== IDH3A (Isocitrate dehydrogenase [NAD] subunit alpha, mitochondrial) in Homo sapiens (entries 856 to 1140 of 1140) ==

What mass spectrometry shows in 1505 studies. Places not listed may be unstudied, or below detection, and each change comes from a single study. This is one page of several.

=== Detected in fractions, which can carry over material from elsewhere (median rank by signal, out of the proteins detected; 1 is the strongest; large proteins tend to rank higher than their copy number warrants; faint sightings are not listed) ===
SH-SY5Y cells, mitochondria; no. 280 of 3000 (1 study)
P493-6 cells, membranes; no. 280 of 2700 (1 study)
angular gyrus, Sarkosyl-soluble fraction; no. 340 of 4000 (1 study)
U2OS cells, mitochondria; no. 250 of 2100 (1 study)
HEK293 cells, nucleoplasm; no. 340 of 3700 (2 studies)
PC-3 cells, membranes; no. 380 of 4600 (1 study)
MDA-MB-231 cells, mitochondria; no. 260 of 2100 (1 study)
liver, mitochondria; no. 130 of 480 (1 study)
glioblastoma cells, mitochondria-associated membranes; no. 500 of 7500 (1 study)
MDS-L cells, nucleus; no. 290 of 2400 (1 study)
subventricular zone, extracellular matrix; no. 150 of 700 (1 study)
skeletal muscle, mitochondria-enriched fraction; no. 200 of 1100 (1 study)
brain, sarkosyl-insoluble fraction; no. 310 of 2500 (1 study)
HEK293 cells, soluble fraction; no. 410 of 4300 (1 study)
glomerulus, cellular fraction; no. 310 of 2300 (1 study)
brain, total lysate; no. 210 of 1100 (1 study)
MCF-12F cells, mitochondria; no. 310 of 2100 (1 study)
umbilical vein endothelial cells, mitochondria; no. 360 of 2900 (1 study)
iPSC-derived cortical neurons, insoluble fraction; no. 390 of 3200 (1 study)
frontal cortex, extracellular matrix; no. 210 of 900 (1 study)
LAPC-4 cells, extracellular vesicles; no. 520 of 5600 (1 study)
16HBE14o- cells, microvesicles; no. 430 of 3800 (1 study)
frontal cortex, aggregate-depleted supernatant; no. 270 of 1500 (1 study)
adipocytes, mitochondria; no. 310 of 2000 (1 study)
MCF7 cells, membrane and organelle fraction; no. 300 of 1800 (1 study)
HEK293 cells, exported nanoparticle-condensate complexes; no. 370 of 2500 (1 study)
fibroblasts, mitochondria-enriched membranes; no. 410 of 3100 (1 study)
HCT116 cells, nucleus; no. 480 of 4100 (2 studies, 340 to 620)
T47D cells, mitochondria; no. 340 of 2100 (1 study)
EBV B lymphoblastoid cells, cell surface; no. 400 of 2700 (1 study)
retina, lysis buffer extract; no. 510 of 4400 (1 study)
brain microvessels, microvessels; no. 310 of 1600 (1 study)
induced pluripotent stem cells, mitochondria-enriched membranes; no. 450 of 3300 (1 study)
MIA PaCa-2 cells, soluble fraction; no. 350 of 2000 (1 study)
brain, extracellular matrix; no. 280 of 1200 (1 study)
substantia nigra, neuromelanin granules; no. 340 of 1800 (1 study)
SHEP21N cells, membranes; no. 470 of 3200 (1 study)
kidney tubulointerstitium, cellular fraction; no. 370 of 2000 (1 study)
T128 cells, cell surface; no. 460 of 2800 (1 study)
MCF7 cells, nucleus; no. 280 of 980 (1 study)
K562 cells, NP-40-soluble fraction; no. 650 of 5400 (1 study)
L363 cells, cell surface; no. 480 of 3000 (1 study)
IMR-90 cells, insoluble fraction; no. 780 of 7300 (1 study)
engineered vascular tissue, soluble extract; no. 830 of 8100 (1 study)
fibroblasts, organelles; no. 760 of 6700 (1 study)
KE-37 cells, centrosomes; no. 510 of 3000 (1 study)
frontal cortex, high-speed pellet; no. 310 of 1100 (1 study)
HEK293T cells, lysosomes; no. 500 of 2700 (1 study)
HEK293F cells, cytoplasm; no. 750 of 5700 (1 study)
umbilical vein endothelial cells, mitochondria (Homo sapiens with Acinetobacter baumannii); no. 500 of 2600 (1 study)
kidney tubulointerstitium, extracellular matrix-enriched fraction; no. 390 of 1500 (1 study)
SiHa cells, cytoplasm; no. 470 of 2200 (1 study)
HD-MB03 cells, nucleus; no. 480 of 2200 (1 study)
MCF-7 cells, extracellular vesicles; no. 510 of 2100 (1 study)
K562 cells, mitochondria insoluble fraction; no. 580 of 2700 (1 study)
hippocampus, lysis buffer extract; no. 750 of 4300 (1 study)
metastatic melanoma tissue, extracellular vesicles; no. 900 of 6000 (1 study)
DOK cells, migrasomes; no. 560 of 2300 (1 study)
fibroblasts, organelles (Homo sapiens with Murine respirovirus); no. 980 of 6700 (1 study)
HEK293T cells, FUS droplets; no. 590 of 2400 (1 study)
MIA PaCa-2 cells, membranes; no. 590 of 2300 (1 study)
bronchial epithelial cells, mucus; no. 780 of 4000 (1 study)
retina, RIPA buffer extract; no. 840 of 4600 (1 study)
engineered vascular tissue, ECM-enriched extract (guanidine); no. 1100 of 7800 (1 study)
HCT116 cells, cytoplasm; no. 690 of 3000 (2 studies, 680 to 710)
RPMI 8226 cells, cell surface; no. 740 of 3400 (1 study)
fibroblasts, nucleus; no. 1100 of 6600 (1 study)
Huh7 cells, cytoplasm; no. 1000 of 5700 (1 study)
retinal pigment epithelium, mitochondria-enriched fraction; no. 870 of 4100 (1 study)
fibroblasts, nucleus (Homo sapiens with Murine respirovirus); no. 1100 of 6600 (1 study)
AMO-1 cells, cell surface; no. 790 of 3000 (2 studies, 570 to 1000)
cerebral cortex, microvessels; no. 1200 of 6100 (1 study)
BEAS-2B cells, cytoplasm; no. 950 of 3800 (1 study)
foreskin fibroblasts, cytoplasm; no. 1200 of 5900 (1 study)
16HBE14o- cells, microvesicles (Homo sapiens with Mycobacteroides abscessus); no. 1100 of 4500 (1 study)
H1299 cells, nuclear inclusions; no. 950 of 3300 (1 study)
hippocampus, RIPA buffer extract; no. 1100 of 4200 (1 study)
nasal epithelial cells, mucus; no. 1100 of 4000 (1 study)
plasma cells, cell surface; no. 1000 of 3500 (1 study)
IMR-90 cells, soluble fraction; no. 1500 of 7100 (1 study)
HCT116 cells, membranes; no. 1100 of 3800 (1 study)
Jurkat cells, extracellular vesicles; no. 1200 of 4600 (1 study)
HBEC34-KT cells, culture medium; no. 1300 of 5000 (1 study)
A549 cells, late endosomes (Homo sapiens with Influenza A virus); no. 2100 of 7200 (1 study)

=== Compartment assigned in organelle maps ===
mitochondrion; U2OS cells, Flp-In 293 cells, MRC-5 cells, fibroblasts, HFFF2 cells, HEK293 cells, THP-1 cells, iNeurons, iPSC-CMs, CFBE41o- cells, A549 cells

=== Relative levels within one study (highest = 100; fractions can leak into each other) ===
SK-BR-3 cells 100, HCC1569 cells 74, HCC1954 cells 66, MCF7 cells 64, down to HCC1187 cells 39
cortical neurons 100, neural progenitor cells 35, induced pluripotent stem cells 28
hepatocytes 100, Kupffer cells 87, liver sinusoidal endothelial cells 44, hepatic stellate cells 43
foreskin fibroblasts 100, induced pluripotent stem cells 53, embryoid bodies 34
HT-29 cells 100, RKO cells 91, induced pluripotent stem cells 31
foreskin fibroblasts 100, embryonic stem cells 68, embryoid bodies 57
EBV B lymphoblastoid cells cell surface 100, BEL-1 cells cell surface 20, RS4;11 cells cell surface 10, REH cells cell surface 8, down to SEM cells cell surface 2
HL-60 cells 100, SD-1 cells 88, PLB-985 cells 87, SKM-1 cells 86, down to SIG-M5 cells 34
SK-MEL-3 cells 100, SK-MEL-1 cells 48, G-361 cells 35, A375 cells 31, down to RPMI-7951 cells 24
CCRF-SB cells 100, COG-LL-356h cells 97, ALL-PO cells 85, HPB-ALL cells 77, down to REH cells 42
Caco-2 cells membranes 100, SK-BR-3 cells membranes 72, PNT2 cells membranes 34
fractions of trophectoderm stem cells: nanovesicles 100, whole 81, extracellular vesicles 30
HEK293T cells 100, HCT116 cells 97, U2OS cells 88, RPE1 cells 57
SNU-387 cells 100, SNU-182 cells 90, PLC/PRF/5 cells 89, HuH-1 cells 85, down to Hep3B cells 28
A431 cells 100, MCF7 cells 94, Jurkat cells 85, K562 cells 84, down to SK-MEL-147 cells 49
SW1990 cells 100, Panc 10.05 cells 62, PANC-1 cells 48, AsPC-1 cells 37, down to MIA PaCa-2 cells 28
SNU-387 cells 100, SNU-182 cells 90, PLC/PRF/5 cells 89, HuH-1 cells 86, down to Hep3B cells 28
NCI-H1437 cells culture medium 100, NCI-H1975 cells culture medium 44, NCI-H23 cells culture medium 37
PANC-1 cells 100, PANC-1 and stellate cell co-culture 95, pancreatic stellate cells 21
PANC-1 and stellate cell co-culture 100, PANC-1 cells 95, pancreatic stellate cells 38
CaOV3 cells 100, OVSAHO cells 69, SK-OV-3 cells 54, JHOC-5 cells 51, down to NIH:OVCAR-3 cells 35
fractions of neural stem cells: cytosol 100, whole 84, nucleus 28
K562 cells 100, MOLM-16 cells 53, NOMO-1 cells 45
MCF10A cells 100, MDA-MB-231 cells 32, BT-549 cells 20
fractions of HEK293T cells: whole 100, REEP5-positive ER membrane vesicles 34, microsomes 33
fractions of HEK293T cells: SEC61b-positive ER membrane vesicles 100, microsomes 50, whole 41
fractions of MDA-MB-231 cells: motile vesicles 100, blebbisomes 42, large extracellular vesicles 40, small extracellular vesicles 6

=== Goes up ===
SARS-CoV-2 infection vs mock [primary human brain astrocytes cultured from healthy cortical tissue]: 1.4× (n=3)
HIV-1 and SARS-CoV-2 co-infection vs mock [primary human brain astrocytes cultured from healthy cortical tissue]: 1.5× (n=3)
adipogenic differentiation (14 days) vs undifferentiated [human bone marrow-derived mesenchymal stromal cells expanded in culture]: 1.8× (n=5)
interferon gamma (600 ng/ml, 48 h) vs DMSO vehicle control [colorectal cancer patient-derived organoid cells expanded in culture]: 1.3× (n=3)
neurons vs neural progenitor cells [cortical neurons differentiated from human induced pluripotent stem cells vs neural progenitor cells differentiated from human induced pluripotent stem cells]: 2.8× (n=6)
cortical organoids (IDMA medium) vs undifferentiated iPSCs [10-week cortical organoids differentiated from human induced pluripotent stem cells vs human induced pluripotent stem cells (UCLiOO017-A-1 line)]: 6.1× (n=3)
cortical organoids (BrainPhys medium) vs undifferentiated iPSCs [10-week cortical organoids differentiated from human induced pluripotent stem cells vs human induced pluripotent stem cells (UCLiOO017-A-1 line)]: 11× (n=3)
STM METTL3 inhibitor vs DMSO [cultured human cells]: 1.4× (n=4)
conversion into adipocyte-like cells vs non-converted fibroblasts [normal human dermal fibroblasts cultured in vitro]: 1.7× (n=6)
30 days of differentiation vs undifferentiated stem cells [human neocortex-derived neuroepithelial stem cell cultures]: 1.7× (n=3)
60 days of differentiation vs undifferentiated stem cells [human neocortex-derived neuroepithelial stem cell cultures]: 3.3× (n=3)
90 days of differentiation vs undifferentiated stem cells [human neocortex-derived neuroepithelial stem cell cultures]: 3.1× (n=3)
120 days of differentiation vs undifferentiated stem cells [human neocortex-derived neuroepithelial stem cell cultures]: 3.5× (n=2)
rosiglitazone vs solvent control [adipocytes differentiated in culture from stromal vascular fraction cells of human subcutaneous adipose tissue]: 4.6× (n=7)
Barrett's esophagus vs normal esophagus [esophageal biopsies from humans]: 2.2× (n=5)
hypoxia (1% O2, 1 week) vs normoxia (21% O2) [human HEK293 wild-type cells]: 1.5× (n=3)
day 12 of hepatogenic differentiation vs day 0 undifferentiated [human induced pluripotent stem cells undergoing hepatogenic differentiation]: 1.6× (n=4)
day 12 of HC3X differentiation vs day 0 undifferentiated [human induced pluripotent stem cells undergoing hepatogenic differentiation]: 2.4× (n=4)
day 20 of HC3X differentiation vs day 0 undifferentiated [human induced pluripotent stem cells undergoing hepatogenic differentiation]: 2.4× (n=4)
serum-free substitute vs fetal bovine serum at seeding, 1 week culture [3D spheroids of primary human hepatocytes]: 1.6× (n=4)
HCMV infection (48 h) vs mock, in wild-type cells [human HFF-1 foreskin fibroblasts]: 1.6× (n=4)
HCMV infection (72 h) vs mock, in wild-type cells [human HFF-1 foreskin fibroblasts]: 2× (n=4)
HCMV infection (48 h) vs mock, in ZAP knockout cells [human HFF-1 foreskin fibroblasts]: 1.9× (n=4)
HCMV infection (72 h) vs mock, in ZAP knockout cells [human HFF-1 foreskin fibroblasts]: 1.6× (n=4)
narciclasine (24 h) vs DMSO [human HMC3 microglial cells]: 1.8× (n=3)
Torin2 (24 h) vs DMSO [human HMC3 microglial cells]: 1.8× (n=3)
PHLDA1 silencing vs control shRNA [human IMR-32 neuroblastoma cells stably transduced with shRNA lentivirus]: 1.5× (n=5)
induced hepatocytes vs iPSCs, both control [induced hepatocytes differentiated from human iPSCs in culture vs human induced pluripotent stem cells]: 1.6× (n=5)
Ngn2-induced neurons (18 days) vs hiPSCs [human hiPSC-derived Ngn2-induced neurons vs human hiPSCs]: 3.9× (n=2)
day 2 vs day 0 of neuronal differentiation [H9 human embryonic stem cells differentiating into induced neurons by NGN2 induction]: 1.4× (n=2)
day 4 vs day 0 of neuronal differentiation [H9 human embryonic stem cells differentiating into induced neurons by NGN2 induction]: 1.3× (n=2)
day 40 neurons vs undifferentiated iPSCs [human iPSC-derived NGN2-induced glial-free excitatory neurons (igNeurons) differentiated from iPSCs]: 7.3× (n=3)
day 7 of neuronal induction vs undifferentiated iPSCs [human iPSC-derived cells carrying doxycycline-inducible NGN2, cultured feeder-free]: 1.7× (n=3)
day 14 of neuronal induction vs undifferentiated iPSCs [human iPSC-derived cells carrying doxycycline-inducible NGN2, cultured feeder-free]: 2× (n=3)
day 60 vs day 5 of maturation, wild type [human iPSC-derived cardiomyocytes]: 17× (n=3)
day 60 vs day 5 of maturation, cTnC D65A mutant [human iPSC-derived cardiomyocytes]: 6× (n=3)
iPSC-derived endothelial cells (day 21) vs undifferentiated iPSCs [human iPSC-derived endothelial cells vs human induced pluripotent stem cells]: 2.1× (n=3)
day 17 of differentiation vs day 0 [human induced pluripotent stem cells differentiated into keratinocytes in culture]: 1.6× (n=5)
day 10 of neuronal differentiation vs undifferentiated iPSCs [human KOLF2.1J iPSCs differentiated into neurons in culture]: 2.4× (n=5)
day 14 of neuronal differentiation vs undifferentiated iPSCs [human KOLF2.1J iPSCs differentiated into neurons in culture]: 4.3× (n=5)
day 21 of neuronal differentiation vs undifferentiated iPSCs [human KOLF2.1J iPSCs differentiated into neurons in culture]: 4× (n=5)
day 28 of neuronal differentiation vs undifferentiated iPSCs [human KOLF2.1J iPSCs differentiated into neurons in culture]: 6.1× (n=5)
day 3 vs day 0 of doxycycline-induced NGN3 differentiation [human NGN3-inducible iPSC-derived neurons (NGN3m line) differentiated in culture]: 1.6× (n=3)
day 5 vs day 0 of doxycycline-induced NGN3 differentiation [human NGN3-inducible iPSC-derived neurons (NGN3m line) differentiated in culture]: 2.4× (n=3)
day 7 of differentiation vs day 0 iPSCs [human Ff-I01 iPSCs differentiated into hepatocyte-like cells in 2D culture]: 1.7× (n=3)
day 9 of differentiation vs day 0 iPSCs [human Ff-I01 iPSCs differentiated into hepatocyte-like cells in 2D culture]: 1.6× (n=3)
day 11 of differentiation vs day 0 iPSCs [human Ff-I01 iPSCs differentiated into hepatocyte-like cells in 2D culture]: 1.7× (n=3)
day 13 of differentiation vs day 0 iPSCs [human Ff-I01 iPSCs differentiated into hepatocyte-like cells in 2D culture]: 2.2× (n=3); this study has 2 more such comparisons
basal-out suspension culture vs Matrigel culture, both in differentiation medium for 6 days [human jejunal enteroids derived from adult stem cells]: 1.7× (n=4)
CTL019 CAR-T cells (3 days) vs no CAR-T cells, non-targeting control [human JeKo-1 mantle cell lymphoma cells with CRISPR activation]: 1.7× (n=3)
PMA vs untreated, in SNORD127-inactivated cells [human K562 cells with SNORD127 gene inactivated]: 1.5× (n=3)
chromophobe renal cell carcinoma tumour vs adjacent healthy kidney tissue [adjacent non-tumour kidney tissue from patients with chromophobe renal cell carcinoma]: 4× (n=10)
differentiation day 1 (24 h) vs proliferating myoblasts (day -1) [immortalized human KM155C25 skeletal muscle satellite cells]: 1.3× (n=3)
differentiation day 2 (48 h) vs proliferating myoblasts (day -1) [immortalized human KM155C25 skeletal muscle satellite cells]: 1.4× (n=3)
differentiation day 3 (72 h) vs proliferating myoblasts (day -1) [immortalized human KM155C25 skeletal muscle satellite cells]: 1.4× (n=3)
differentiation day 4 (96 h) vs proliferating myoblasts (day -1) [immortalized human KM155C25 skeletal muscle satellite cells]: 1.4× (n=3)
compound T (48 h) vs DMSO [human LNCaP cells]: 1.6× (n=3)
fibrotic uninvolved airways vs non-fibrotic control airways [airway cells laser-microdissected from human lung tissue sections]: 1.7× (n=6)
fibrotic honeycomb airways vs non-fibrotic control airways [airway cells laser-microdissected from human lung tissue sections]: 1.6× (n=6)
co-culture with neural progenitor cells vs spheroids alone [human MCF-7 breast cancer cells FACS-sorted from 3D spheroids]: 1.4× (n=4)
tamoxifen-resistant (TAMR) vs parental, both serum-starved and unstimulated [human MCF7 breast cancer cells]: 1.7× (n=3)
palbociclib (7 days) vs DMSO, serum-free medium for the last 24 h [human MDA-MB-231 breast cancer cells]: 1.3× (n=3)
radioresistant vs parental (radiosensitive) [human MDA-MB-231 triple-negative breast cancer cells]: 1.7× (n=3)
E14 (1 µM, 18 h) vs DMSO [human MM.1S multiple myeloma cells]: 1.7× (n=4)
interferon gamma (M1 polarisation) vs M-CSF-only control [surface proteins of human monocyte-derived macrophages differentiated in culture from CD14+ blood monocytes]: 1.7× (n=2)
doxycycline-induced CDS2 knockout vs DMSO vehicle [human OMM2.5 uveal melanoma cells expressing Cas9 with a doxycycline-inducible CDS2 sgRNA]: 1.4× (n=3)
day 59 duct-like organoids vs day 13 pancreatic progenitors [pancreatic cells differentiated in vitro from human embryonic stem cell line HUES8]: 2× (n=3)
500 nM brequinar (7 days) vs DMSO [human PaTu-8902 pancreatic cancer cells]: 1.4× (n=3)
5 uM brequinar (7 days) vs DMSO [human PaTu-8902 pancreatic cancer cells]: 1.5× (n=3)
signet ring carcinoma cells vs non-cancerous epithelial cells [laser-microdissected cells from formalin-fixed prostate tissue of a patient with signet ring cell carcinoma]: 1.7× (n=3)
day 18 vs day 0 of neuronal induction, 2D culture [human ReNcell neural stem cells differentiated into neurons]: 1.3× (n=2)
day 18 vs day 0 of neuronal induction, 3D culture [human ReNcell neural stem cells differentiated into neurons]: 1.6× (n=2)
rosiglitazone vs DMSO (8 days) [in vitro differentiated human SGBS adipocytes]: 1.5× (n=3)
10 µM TBBPS vs DMSO (8 days) [in vitro differentiated human SGBS adipocytes]: 1.7× (n=4)
retinoic acid in 10% FBS for 6 days vs undifferentiated [human SH-SY5Y neuroblastoma cells]: 1.6× (n=3)
retinoic acid then retinoic acid plus TPA in 10% FBS for 6 days vs undifferentiated [human SH-SY5Y neuroblastoma cells]: 1.6× (n=3)
differentiation for 10 days vs undifferentiated, wild type [human SH-SY5Y neuroblastoma cells]: 2.1× (n=3)
FB23-2 (8 µM, 24 h) vs DMSO [patient-derived SU-DIPGXIII diffuse midline glioma cells]: 1.6× (n=3)
MZ1-resistant vs parental [human SUM159 breast cancer cells]: 2× (n=4)
oxaliplatin vs untreated, both with scramble siRNA [human SW620 colorectal cancer cells]: 4.5× (n=3)
oxaliplatin vs untreated, both with OGT knockdown [human SW620 colorectal cancer cells]: 3.3× (n=3)
day 60 vs day 40 [intact dorsal forebrain-enriched telencephalic organoids grown from human H9 embryonic stem cells]: 1.3× (n=3)
Semliki Forest virus infection vs mock [human THP-1 cells]: 2× (n=4)
MVA infection (12 h) vs mock-infected (12 h) [PMA-differentiated human THP-1 macrophages]: 1.3× (n=2)
PMA-differentiated M0 macrophages vs undifferentiated THP-1 monocytes [PMA-differentiated human THP-1 macrophages vs human THP-1 cells]: 2.8× (n=3)
temozolomide for 6 days vs untreated [human U251 glioblastoma cells under continuous temozolomide treatment]: 1.5× (n=5)
TBXT-inhibiting DARPin D4 vs control DARPin E3_5, both with non-targeting sgRNA [human UM-Chor1 chordoma cells expressing Cas9]: 1.7× (n=3)
TBXT-inhibiting DARPin D4 vs control DARPin E3_5, both with IGFBP3 knockout [human UM-Chor1 chordoma cells expressing Cas9]: 1.7× (n=3)
TA shRNA knockdown vs wild type (10 days) [human WaGa Merkel cell carcinoma cells]: 1.6× (n=3)

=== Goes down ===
22Rv1 prostate cancer cells vs benign RWPE-1 cells, both in MEM [human 22Rv1 prostate cancer cells vs human RWPE-1 benign prostate epithelial cells]: 1.6× (n=3)
EBV infection (2 days) vs uninfected [primary B cells isolated from human peripheral blood and cultured]: 1.3× (n=3)
EBV infection (4 days) vs uninfected [primary B cells isolated from human peripheral blood and cultured]: 1.5× (n=3)
EBV infection (7 days) vs uninfected [primary B cells isolated from human peripheral blood and cultured]: 1.6× (n=3)
EBV infection (14 days) vs uninfected [primary B cells isolated from human peripheral blood and cultured]: 1.5× (n=3)
BT-549 triple-negative breast cancer cells vs non-tumorigenic MCF-10A cells [human BT-549 breast cancer cells vs human MCF-10A breast epithelial cells]: 4.8× (n=9)
hESC-macrophage engraftment vs no macrophages, day 3 [engineered cardiac microtissues from human embryonic stem cell-derived cardiomyocytes and fibroblasts]: 1.6× (n=7)
colorectal adenocarcinoma vs matched benign colonic mucosa [colorectal adenocarcinoma tissue of colorectal cancer patients vs colonic mucosa of colorectal cancer patients]: 1.6× (n=15)
GC7 vs untreated [human DU145 prostate cancer cells]: 2.1× (n=3)
embryoid bodies vs iPSCs [embryoid bodies differentiated from human hi12 iPSCs vs human hi12 induced pluripotent stem cells]: 1.6× (n=3)
HNF4A DNA-binding domain deletion vs wild type, at day 9 [hepatic progenitor cells (day 9 of differentiation) derived from human embryonic stem cells]: 1.8× (n=4)
elesclomol with CuCl2 vs vehicle (DMSO) [human HT-1080 fibrosarcoma cells]: 1.4× (n=3)
iPSC 201B7 vs parental dermal fibroblasts [human induced pluripotent stem cells 201B7 vs human dermal fibroblasts HDF1388 in culture]: 1.8× (n=3)
chronic BRAF-inhibitor resistant vs parental, both DMSO-treated [human K029A melanoma cells]: 1.4× (n=3)
CL1-5 cell line vs CL1-0 cell line [membrane proteins from human lung adenocarcinoma cell lines]: 2.7× (n=3)
doxycycline-induced expanded PABPN1 (Ala16) vs vehicle [insoluble fraction of human MB135 myoblasts with inducible PABPN1 Ala16]: 3.7× (n=3)
TR-57 (150 nM, 48 h) vs DMSO vehicle [human MDA-MB-231 triple-negative breast cancer cells]: 3.5× (n=11)
MDA-MB-231 triple-negative breast cancer cells vs non-tumorigenic MCF-10A cells [human MDA-MB-231 breast cancer cells vs human MCF-10A breast epithelial cells]: 3.1× (n=9)
formalin-fixed paraffin-embedded vs fresh frozen preservation [WHO grade I meningioma tumour tissue from patients]: 1.7× (n=8)
day 21 neural stem cells vs day 0 iPSCs [3D neural stem cell spheroids derived from human SBAD2 iPSCs by neural induction vs human SBAD2 induced pluripotent stem cells]: 2.6× (n=5)
PC3 prostate cancer cells vs benign RWPE-1 cells, both in MEM [human PC3 prostate cancer cells vs human RWPE-1 benign prostate epithelial cells]: 2.6× (n=3)
cisplatin-induced drug-resistant cells vs parental [single human PC3 prostate cancer cells]: 1.5× (n=72)
prostate cancer (all five grades pooled) vs benign prostatic hyperplasia [prostate tissue from men after radical prostatectomy]: 1.7× (n=5)
periprosthetic joint infection vs non-infectious arthroplasty failure [sonicate fluid from arthroplasty components removed at revision surgery from people]: 4.7× (n=24)
4 days vs 0 min of differentiation [human pluripotent stem cells differentiating into cerebral organoids]: 1.5× (n=4)
8 days vs 0 min of differentiation [human pluripotent stem cells differentiating into cerebral organoids]: 1.4× (n=4)
TNF plus cycloheximide (24 h) vs before treatment [culture supernatant of human THP-1 cells]: 3.7× (n=4)
CPSF6 knockdown vs non-silencing control, both at 32 °C [human U-2 OS osteosarcoma cells]: 1.6× (n=4)

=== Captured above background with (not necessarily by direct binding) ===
RP11-433J24.5 microprotein pull-down vs FLAG control [anti-FLAG pull-downs from human cells expressing FLAG-tagged constructs]: quantified only in RP11-433J24.5 bait (n=3)
MTS-APEX2 labelling pull-down vs negative control [streptavidin pull-downs of biotin-labelled proteins from human HEK293 cells expressing mitochondrial matrix-targeted APEX2]: 15× (n=3)
ubiquitin pull-down vs empty beads [Strep-Tactin pull-downs from human HEK293T cell lysate]: 3.4× (n=3)
Strep-tagged ubiquitin pull-down vs empty beads [Strep-Tactin pull-downs from human HEK293T whole cell extract]: 4.1× (n=3)
AIFM1-HA pull-down vs mock [anti-HA pull-downs from human HEK293T AIFM1 knockout cells]: 3.2× (n=4)
NUDT5-3xFlag pull-down vs untagged control pull-down [anti-FLAG pull-downs from human HEK293T cells]: 2.9× (n=3, technical repeats)
NUDT5 Y74F-3xFlag pull-down vs untagged control pull-down [anti-FLAG pull-downs from human HEK293T cells]: 2.7× (n=3, technical repeats)
PRICKLE2 miniTurboID vs miniTurboID alone [streptavidin pull-downs of biotinylated proteins from human HEK293 T-REx cells expressing miniTurboID-V5]: 3.5× (n=5)
Flag-UBL3 pull-down vs Flag empty vector [anti-FLAG pull-downs from human MDA-MB-231 cells]: 9.4× (n=3)
Flag-UBL3 pull-down vs Flag-UBL3 C113/114A mutant pull-down [anti-FLAG pull-downs from human MDA-MB-231 cells]: 9.2× (n=3)
endocytosed biotinylated capture vs control capture, hypoxia [streptavidin pull-downs from patient-derived glioblastoma culture U3017MG]: 4.1× (n=3)

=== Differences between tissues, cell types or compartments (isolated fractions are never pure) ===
late vs early endosomes, infected without amphotericin B [Homo sapiens A549 cells]: 1.7× higher (n=3)
primary adipocytes vs stromal vascular fraction [Homo sapiens]: 1.5× higher (n=7)
density fraction 7 (mitochondria-enriched EVs) vs fraction 4 (endo-lysosomal-enriched EVs) [extracellular vesicles isolated by density gradient from postmortem brain tissue of individuals with Alzheimer's disease]: 5.8× higher (n=8)
density fraction 8 vs fraction 1 [extracellular vesicles isolated by density gradient from postmortem brain tissue of individuals with Alzheimer's disease]: 18× higher (n=5)
membrane/organelle fraction vs cytosol, resting cells [Homo sapiens CD4+ T cells]: 8.3× higher (n=3)
CD8+ T cells vs B cells [Homo sapiens]: 2.3× lower (n=4)
isolated cerebral vessels vs bulk cortical tissue [cortical brain tissue of healthy adult humans]: 3.4× lower (n=4)
nucleus vs cytoplasm in mock-infected cells [Homo sapiens cultured cells]: 4.8× lower (n=4)
cultured fibroblasts vs cultured keratinocytes [Homo sapiens]: 1.8× lower (n=5)
embryonic stem cells vs foreskin fibroblasts [Homo sapiens]: 2.2× lower (n=3)
FOXJ1-positive vs FOXJ1-negative epithelium [laser-microdissected epithelial cells from human fallopian tube lesions and high-grade serous carcinoma]: 1.9× higher (n=25)
fibroblasts vs iPSCs [Homo sapiens]: 1.9× higher (n=3)
foreskin fibroblasts vs H9 embryonic stem cells [Homo sapiens]: 1.5× higher (n=3)
foreskin fibroblasts vs HS980 embryonic stem cells [Homo sapiens]: 1.3× higher (n=3)
nuclear vs cytoplasmic fraction, mock-infected [Homo sapiens foreskin fibroblasts]: 11× lower (n=3)
tumor cell regions vs cancer-associated fibroblast regions [Homo sapiens]: 1.7× higher (n=3)
nuclear fraction vs cytoplasmic fraction [Homo sapiens HEK293F cells]: 8.9× lower (n=4)
microsomes vs cell lysate [human HEK293T cells expressing cleavable epitope-tagged REEP5]: 3× lower (n=3)
hepatic stellate cells vs hepatocytes [Homo sapiens]: 2.1× lower (n=3)
HT-29 cells vs iPSCs [Homo sapiens]: 3.2× higher (n=3)
Huh-7 Lunet hepatoma cells vs HEK293 cells [Homo sapiens]: 3.5× lower (n=4)
HUVECs vs iPSCs [Homo sapiens]: 2.2× higher (n=3)
hiPS cells vs HEK293 cells, both carrying inducible KRAB-dCas9 [Homo sapiens]: 1.9× lower (n=3)
100,000 g pellet vs 10,000 g pellet [extracellular vesicles from conditioned medium of human Jurkat cells]: 11× lower (n=3)
KURAMOCHI vs CAOV3 cells [Homo sapiens]: 2× lower (n=6)
liver sinusoidal endothelial cells vs hepatocytes [Homo sapiens]: 2.2× lower (n=3)
blood vessels vs alveoli [laser-microdissected formalin-fixed paraffin-embedded lung sections from people with idiopathic pulmonary fibrosis]: 6.3× higher (n=3)
MoVes vs small EVs [extracellular vesicles from human MDA-MB-231 breast cancer cells]: 19× higher (n=3)
nucleus vs whole cell input [human neural stem cells]: 3.1× lower (n=4)
nucleus vs cytosol [human neural stem cells]: 3.7× lower (n=4)
hSYN1::dTomato+ neurons vs SOX2::EGFP+ progenitors at day 40 [Homo sapiens]: 1.4× higher (n=3)
hSYN1::dTomato+ neurons vs SOX2::EGFP+ progenitors at day 60 [Homo sapiens]: 1.7× higher (n=3)
hSYN1::dTomato+ neurons vs SOX2::EGFP+ progenitors at day 90 [Homo sapiens]: 1.7× higher (n=3)
hSYN1::dTomato+ neurons vs SOX2::EGFP+ progenitors at day 120 [Homo sapiens]: 1.5× higher (n=3)
stroma vs tumor epithelium [Homo sapiens]: 2× lower (n=15)
RKO cells vs iPSCs [Homo sapiens]: 2.9× higher (n=3)
RS4;11 B-ALL cells vs EBV B lymphoblastoid cells [Homo sapiens cell surface]: 7.2× lower (n=3)
SCC-25 cells vs HSC-6 cells [Homo sapiens]: 2.3× lower (n=3)
subacromial bursa vs supraspinatus tendon [Homo sapiens]: 1.8× higher (n=7)
small extracellular vesicles vs cell lysate [human SW480 colorectal cancer cells]: quantified only in SW480 lysate (n=3)
small membrane-bound remnants vs cell lysate [human SW620 colorectal cancer cells]: 3.2× lower (n=3)
extracellular vesicles vs whole cell lysate [Homo sapiens trophectoderm stem cells]: 2.5× lower (n=6)

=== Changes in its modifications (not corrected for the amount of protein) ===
K177 acetylation (P50213): HDAC3 knockout with catalytically inactive HDAC3 vs wild type [human HAP1 cells]: 1.7× lower (n=3)
K336 acetylation (P50213): HDAC3 knockout with catalytically inactive HDAC3 vs wild type [human HAP1 cells]: 1.7× lower (n=3)
S167 phosphorylation (P50213): 10% serum (10 min) vs untreated [human ML-1 cells]: 16× lower (n=4)